**Exomere proteome of human DiFi colorectal cancer cells: 3D hollow-fiber bioreactor versus 2D plate culture [1-162 of 325]**

Exomeres are small non-membranous extracellular nanoparticles, under about 50 nm, that pellet only at very high speed after extracellular vesicles have been removed from conditioned medium. They were collected here by ultracentrifugation from DiFi cells, a human colorectal cancer line with strongly amplified EGFR. One source was a hollow-fiber bioreactor, where cells grow at high density in three dimensions and medium is harvested repeatedly. The other was conventional plates, where cells were switched to serum-free medium for 48 h before collection.

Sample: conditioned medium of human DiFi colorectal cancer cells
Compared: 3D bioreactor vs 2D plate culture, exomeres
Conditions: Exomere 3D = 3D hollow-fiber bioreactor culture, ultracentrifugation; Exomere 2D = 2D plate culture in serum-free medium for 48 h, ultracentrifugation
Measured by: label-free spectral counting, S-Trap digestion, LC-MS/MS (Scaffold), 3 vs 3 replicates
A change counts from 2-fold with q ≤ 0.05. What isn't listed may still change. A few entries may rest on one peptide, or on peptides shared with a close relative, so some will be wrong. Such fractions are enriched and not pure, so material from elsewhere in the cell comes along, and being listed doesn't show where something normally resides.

Of 2883 proteins tested, 118 were higher and 207 lower in “Exomere 3D” than in “Exomere 2D”.

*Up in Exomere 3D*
FCGBP, IgGFc-binding protein [Q9Y6R7] | 39-fold, 3/3 agree, q=0.01
LRP4, Low-density lipoprotein receptor-related protein 4 [O75096] | 35-fold, 3/3 agree, q=0.003
PTK7, Inactive tyrosine-protein kinase 7 [Q13308] | 31-fold, 3/3 agree, q=0.006
FTH1, Ferritin heavy chain [P02794] | 28-fold, 3/3 agree, q=0.002
L1CAM, Neural cell adhesion molecule L1 [P32004] | 24-fold, 3/3 agree, q=0.003
CKB, Creatine kinase B-type [P12277] | 24-fold, 3/3 agree, q=0.008
TNC, Tenascin [P24821] | 23-fold, 3/3 agree, q=0.006
PFKP, ATP-dependent 6-phosphofructokinase, platelet type [Q01813] | 19-fold, 3/3 agree, q=0.004
ACO2, Aconitate hydratase, mitochondrial [Q99798] | 18-fold, 3/3 agree, q=0.02
ACOX1, Peroxisomal acyl-coenzyme A oxidase 1 [Q15067] | 18-fold, 3/3 agree, q=0.005
FN1, Fibronectin [P02751] | 14-fold, 3/3 agree, q=0.003
DPP4, Dipeptidyl peptidase 4 [P27487] | 14-fold, 3/3 agree, q=0.002
EEA1, Early endosome antigen 1 [Q15075] | 11-fold, 3/3 agree, q=0.005
PCCB, Propionyl-CoA carboxylase beta chain, mitochondrial [P05166] | 11-fold, 3/3 agree, q=0.004
FAH, Fumarylacetoacetase [P16930] | 9.8-fold, 3/3 agree, q=0.03
CST3, Cystatin-C [P01034] | 9.7-fold, 3/3 agree, q=0.008
ECI1, Enoyl-CoA delta isomerase 1, mitochondrial [P42126] | 9.2-fold, 3/3 agree, q=0.03
PCCA, Propionyl-CoA carboxylase alpha chain, mitochondrial [P05165] | 8.9-fold, 3/3 agree, q=0.008
RRBP1, Ribosome-binding protein 1 [Q9P2E9] | 8.4-fold, 3/3 agree, q=0.003
FTL, Ferritin light chain [P02792] | 8.3-fold, 3/3 agree, q=0.002
BTF3L4, Transcription factor BTF3 homolog 4 [Q96K17] | 7.5-fold, 3/3 agree, q=0.04
ISOC2, Isochorismatase domain-containing protein 2 [Q96AB3] | 7.4-fold, 3/3 agree, q=0.05
SERPINB6, Serpin B6 [P35237] | 7.1-fold, 3/3 agree, q=0.05
MVP, Major vault protein [Q14764] | 6.6-fold, 3/3 agree, q=0.004
NDRG1, Protein NDRG1 [Q92597] | 6.6-fold, 3/3 agree, q=0.02
TMEM132A, Transmembrane protein 132A [Q24JP5] | 6.4-fold, 3/3 agree, q=0.01
ECH1, Delta(3,5)-Delta(2,4)-dienoyl-CoA isomerase, mitochondrial [Q13011] | 6.3-fold, 3/3 agree, q=0.002
KRT20, Keratin, type I cytoskeletal 20 [P35900] | 6.2-fold, 3/3 agree, q=0.02
SEPHS1, Selenide, water dikinase 1 [P49903] | 5.6-fold, 3/3 agree, q=0.03
GLUD1, Glutamate dehydrogenase 1, mitochondrial [P00367] | 4.7-fold, 3/3 agree, q=0.003
GUSB, Beta-glucuronidase [P08236] | 4.7-fold, 3/3 agree, q=0.005
RRM2, Ribonucleoside-diphosphate reductase subunit M2 [P31350] | 4.7-fold, 3/3 agree, q=0.05
CEACAM5, Cell adhesion molecule CEACAM5 [P06731] | 4.5-fold, 3/3 agree, q=0.008
ACO1, Cytoplasmic aconitate hydratase [P21399] | 4.3-fold, 3/3 agree, q=0.004
DPP7, Dipeptidyl peptidase 2 [Q9UHL4] | 4.3-fold, 3/3 agree, q=0.01
MAN2A1, Alpha-mannosidase 2 [Q16706] | 4.2-fold, 3/3 agree, q=0.02
EZR, Ezrin [P15311] | 4.2-fold, 3/3 agree, q=0.009
GAA, Lysosomal alpha-glucosidase [P10253] | 4.1-fold, 3/3 agree, q=0.004
DLD, Dihydrolipoyl dehydrogenase, mitochondrial [P09622] | 4.1-fold, 3/3 agree, q=0.006
GLUL, Glutamine synthetase [P15104] | 4-fold, 3/3 agree, q=0.02
SOD2, Superoxide dismutase [Mn], mitochondrial [P04179] | 4-fold, 3/3 agree, q=0.02
UGGT1, UDP-glucose:glycoprotein glucosyltransferase 1 [Q9NYU2] | 4-fold, 3/3 agree, q=0.003
TXNRD2, Thioredoxin reductase 2, mitochondrial [Q9NNW7] | 3.9-fold, 3/3 agree, q=0.05
UBA6, Ubiquitin-like modifier-activating enzyme 6 [A0AVT1] | 3.8-fold, 3/3 agree, q=0.04
ERO1A, ERO1-like protein alpha [Q96HE7] | 3.7-fold, 3/3 agree, q=0.02
ALAD, Delta-aminolevulinic acid dehydratase [P13716] | 3.7-fold, 3/3 agree, q=0.02

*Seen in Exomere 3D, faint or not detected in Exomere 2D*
CD109, CD109 antigen [Q6YHK3] | 3/3 replicates
ACE2, Angiotensin-converting enzyme 2 [Q9BYF1] | 3/3 replicates
ERAP1, Endoplasmic reticulum aminopeptidase 1 [Q9NZ08] | 3/3 replicates
MEP1A, Meprin A subunit alpha [Q16819] | 3/3 replicates
ACOT9, Acyl-coenzyme A thioesterase 9, mitochondrial [Q9Y305] | 3/3 replicates
PLOD2, Procollagen-lysine,2-oxoglutarate 5-dioxygenase 2 [O00469] | 3/3 replicates
CAPN2, Calpain-2 catalytic subunit [P17655] | 3/3 replicates
HGD, Homogentisate 1,2-dioxygenase [Q93099] | 3/3 replicates
P4HA1, Prolyl 4-hydroxylase subunit alpha-1 [P13674] | 3/3 replicates
NRP1, Neuropilin-1 [O14786] | 3/3 replicates
ERAP2, Endoplasmic reticulum aminopeptidase 2 [Q6P179] | 3/3 replicates
AKR1C1, Aldo-keto reductase family 1 member C1 [Q04828] | 3/3 replicates
RHOC, Rho-related GTP-binding protein RhoC [P08134] | 3/3 replicates
CEACAM7, Cell adhesion molecule CEACAM7 [Q14002] | 3/3 replicates
CES2, Cocaine esterase [O00748] | 3/3 replicates
FGFR4, Fibroblast growth factor receptor 4 [P22455] | 3/3 replicates
SFRP2, Secreted frizzled-related protein 2 [Q96HF1] | 3/3 replicates
GPC4, Glypican-4 [O75487] | 3/3 replicates
EIF3J, Eukaryotic translation initiation factor 3 subunit J [O75822] | 3/3 replicates
TRMT61A, tRNA (adenine(58)-N(1))-methyltransferase catalytic subunit TRMT61A [Q96FX7] | 3/3 replicates
OGDH, 2-oxoglutarate dehydrogenase complex component E1 [Q02218] | 3/3 replicates
BTD, Biotinidase [P43251] | 3/3 replicates
MACC1, Metastasis-associated in colon cancer protein 1 [Q6ZN28] | 3/3 replicates

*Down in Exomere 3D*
FAT1, Protocadherin Fat 1 [Q14517] | 84-fold, 3/3 agree, q=0.004
SMC3, Structural maintenance of chromosomes protein 3 [Q9UQE7] | 51-fold, 3/3 agree, q=0.003
AP2M1, AP-2 complex subunit mu [Q96CW1] | 24-fold, 3/3 agree, q=0.004
SEMA3A, Semaphorin-3A [Q14563] | 24-fold, 3/3 agree, q=0.004
ATP5F1B, ATP synthase F(1) complex subunit beta, mitochondrial [P06576] | 23-fold, 3/3 agree, q=0.004
SRPX2, Sushi repeat-containing protein SRPX2 [O60687] | 18-fold, 3/3 agree, q=0.006
SMC1A, Structural maintenance of chromosomes protein 1A [Q14683] | 16-fold, 3/3 agree, q=0.004
LAMA2, Laminin subunit alpha-2 [P24043] | 15-fold, 3/3 agree, q=0.02
HNRNPL, Heterogeneous nuclear ribonucleoprotein L [P14866] | 15-fold, 3/3 agree, q=0.007
CNOT1, CCR4-NOT transcription complex subunit 1 [A5YKK6] | 13-fold, 3/3 agree, q=0.02
LRP6, Low-density lipoprotein receptor-related protein 6 [O75581] | 13-fold, 3/3 agree, q=0.01
NCKAP1, Nck-associated protein 1 [Q9Y2A7] | 13-fold, 3/3 agree, q=0.004
DDX1, ATP-dependent RNA helicase DDX1 [Q92499] | 13-fold, 3/3 agree, q=0.01
DERA, Deoxyribose-phosphate aldolase [Q9Y315] | 13-fold, 3/3 agree, q=0.01
POLR2B, DNA-directed RNA polymerase II subunit RPB2 [P30876] | 13-fold, 3/3 agree, q=0.01
RANGAP1, Ran GTPase-activating protein 1 [P46060] | 12-fold, 3/3 agree, q=0.01
SHMT1, Serine hydroxymethyltransferase, cytosolic [P34896] | 12-fold, 3/3 agree, q=0.01
HMGA1, High mobility group protein HMG-I/HMG-Y [P17096] | 12-fold, 3/3 agree, q=0.01
AP2A2, AP-2 complex subunit alpha-2 [O94973] | 11-fold, 3/3 agree, q=0.004
RAB14, Ras-related protein Rab-14 [P61106] | 11-fold, 3/3 agree, q=0.01
SNRNP200, U5 small nuclear ribonucleoprotein 200 kDa helicase [O75643] | 11-fold, 3/3 agree, q=0.002
ACTL6A, Actin-like protein 6A [O96019] | 9.9-fold, 3/3 agree, q=0.02
FOCAD, Focadhesin [Q5VW36] | 9.9-fold, 3/3 agree, q=0.02
MTREX, Exosome RNA helicase MTR4 [P42285] | 9.9-fold, 3/3 agree, q=0.02
IARS2, Isoleucine--tRNA ligase, mitochondrial [Q9NSE4] | 9.7-fold, 3/3 agree, q=0.02
HTT, Huntingtin [P42858] | 8.6-fold, 3/3 agree, q=0.03
PRPF19, Pre-mRNA-processing factor 19 [Q9UMS4] | 8.5-fold, 3/3 agree, q=0.008
ENGASE, Cytosolic endo-beta-N-acetylglucosaminidase [Q8NFI3] | 8.4-fold, 3/3 agree, q=0.03
COPB2, Coatomer subunit beta' [P35606] | 7.9-fold, 3/3 agree, q=0.005
NPNT, Nephronectin [Q6UXI9] | 7.8-fold, 3/3 agree, q=0.007
GLG1, Golgi apparatus protein 1 [Q92896] | 7.8-fold, 3/3 agree, q=0.004
THOC2, THO complex subunit 2 [Q8NI27] | 7.6-fold, 3/3 agree, q=0.01
SF3B1, Splicing factor 3B subunit 1 [O75533] | 7.6-fold, 3/3 agree, q=0.004
NSFL1C, NSFL1 cofactor p47 [Q9UNZ2] | 7.5-fold, 3/3 agree, q=0.01
NHLRC3, NHL repeat-containing protein 3 [Q5JS37] | 7.5-fold, 3/3 agree, q=0.04
ETHE1, Persulfide dioxygenase ETHE1, mitochondrial [O95571] | 7.5-fold, 3/3 agree, q=0.04
NRP2, Neuropilin-2 [O60462] | 7.4-fold, 3/3 agree, q=0.01
QPCT, Glutaminyl-peptide cyclotransferase [Q16769] | 7.3-fold, 3/3 agree, q=0.02
EIF2S2, Eukaryotic translation initiation factor 2 subunit 2 [P20042] | 7.1-fold, 3/3 agree, q=0.05
L1RE1, LINE-1 retrotransposable element ORF1 protein [Q9UN81] | 7-fold, 3/3 agree, q=0.05
NEU1, Sialidase-1 [Q99519] | 7-fold, 3/3 agree, q=0.01
GMPS, GMP synthase [glutamine-hydrolyzing] [P49915] | 6.5-fold, 3/3 agree, q=0.006
DDX17, Probable ATP-dependent RNA helicase DDX17 [Q92841] | 6.4-fold, 3/3 agree, q=0.01
ADK, Adenosine kinase [P55263] | 6.3-fold, 3/3 agree, q=0.02
XPOT, Exportin-T [O43592] | 6.3-fold, 3/3 agree, q=0.01
GLA, Alpha-galactosidase A [P06280] | 6-fold, 3/3 agree, q=0.03

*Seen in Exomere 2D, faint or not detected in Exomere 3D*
CEMIP, Cell migration-inducing and hyaluronan-binding protein [Q8WUJ3] | 3/3 replicates
AP2A1, AP-2 complex subunit alpha-1 [O95782] | 3/3 replicates
CTSH, Pro-cathepsin H [P09668] | 3/3 replicates
VWA2, von Willebrand factor A domain-containing protein 2 [Q5GFL6] | 3/3 replicates
MYO6, Unconventional myosin-VI [Q9UM54] | 3/3 replicates
DNAJB11, DnaJ homolog subfamily B member 11 [Q9UBS4] | 3/3 replicates
MCM2, DNA replication licensing factor MCM2 [P49736] | 3/3 replicates
MCM6, DNA replication licensing factor MCM6 [Q14566] | 3/3 replicates
KL, Klotho [Q9UEF7] | 3/3 replicates
BMP4, Bone morphogenetic protein 4 [P12644] | 3/3 replicates
LFNG, Beta-1,3-N-acetylglucosaminyltransferase lunatic fringe [Q8NES3] | 3/3 replicates
GAS6, Growth arrest-specific protein 6 [Q14393] | 3/3 replicates
MCM4, DNA replication licensing factor MCM4 [P33991] | 3/3 replicates
TOP2B, DNA topoisomerase 2-beta [Q02880] | 3/3 replicates
GBA1, Lysosomal acid glucosylceramidase [P04062] | 3/3 replicates
LTBP1, Latent-transforming growth factor beta-binding protein 1 [Q14766] | 3/3 replicates
STAG1, Cohesin subunit SA-1 [Q8WVM7] | 3/3 replicates
POLR2A, DNA-directed RNA polymerase II subunit RPB1 [P24928] | 3/3 replicates
ADAM10, Disintegrin and metalloproteinase domain-containing protein 10 [O14672] | 3/3 replicates
CANT1, Soluble calcium-activated nucleotidase 1 [Q8WVQ1] | 3/3 replicates
EIF2S1, Eukaryotic translation initiation factor 2 subunit 1 [P05198] | 3/3 replicates
AP1G2, AP-1 complex subunit gamma-like 2 [O75843] | 3/3 replicates
DNAJC3, DnaJ homolog subfamily C member 3 [Q13217] | 3/3 replicates
MCM3, DNA replication licensing factor MCM3 [P25205] | 3/3 replicates
DNAJA2, DnaJ homolog subfamily A member 2 [O60884] | 3/3 replicates
CMAS, N-acylneuraminate cytidylyltransferase [Q8NFW8] | 3/3 replicates
HNRNPF, Heterogeneous nuclear ribonucleoprotein F [P52597] | 3/3 replicates
DDX39A, ATP-dependent RNA helicase DDX39A [O00148] | 3/3 replicates
DNAJA1, DnaJ homolog subfamily A member 1 [P31689] | 3/3 replicates
SF3B2, Splicing factor 3B subunit 2 [Q13435] | 3/3 replicates
TAGLN2, Transgelin-2 [P37802] | 3/3 replicates
RTCB, RNA-splicing ligase RtcB homolog [Q9Y3I0] | 3/3 replicates
MCM5, DNA replication licensing factor MCM5 [P33992] | 3/3 replicates
SOD3, Extracellular superoxide dismutase [Cu-Zn] [P08294] | 3/3 replicates
NOP56, Nucleolar protein 56 [O00567] | 3/3 replicates
OPA1, Dynamin-like GTPase OPA1, mitochondrial [O60313] | 3/3 replicates
THOC5, THO complex subunit 5 [Q13769] | 3/3 replicates
TOR1B, Torsin-1B [O14657] | 3/3 replicates
TOMM70, Mitochondrial import receptor subunit TOM70 [O94826] | 3/3 replicates
ARRB1, Beta-arrestin-1 [P49407] | 3/3 replicates
KLK10, Kallikrein-10 [O43240] | 3/3 replicates
PRSS23, Serine protease 23 [O95084] | 3/3 replicates
CTBP1, C-terminal-binding protein 1 [Q13363] | 3/3 replicates
HS6ST2, Heparan-sulfate 6-O-sulfotransferase 2 [Q96MM7] | 3/3 replicates
SSRP1, FACT complex subunit SSRP1 [Q08945] | 3/3 replicates
DDC, Aromatic-L-amino-acid decarboxylase [P20711] | 3/3 replicates
PYCR3, Pyrroline-5-carboxylate reductase 3 [Q53H96] | 3/3 replicates

Apical brush-border enzymes of intestinal epithelium are higher in bioreactor exomeres: ACE2 and meprin A (MEP1A) appear only there, and DPP4 is up 13.5-fold, alongside the goblet-cell protein FCGBP. Plate-grown exomeres carry more proliferation machinery, including MCM2, MCM4 and MCM6 (detected only in plate samples) and cohesin subunits SMC1A and SMC3. The two cultures differ in cell density, duration and harvest scheme as well as geometry, so these differences reflect the whole culture system.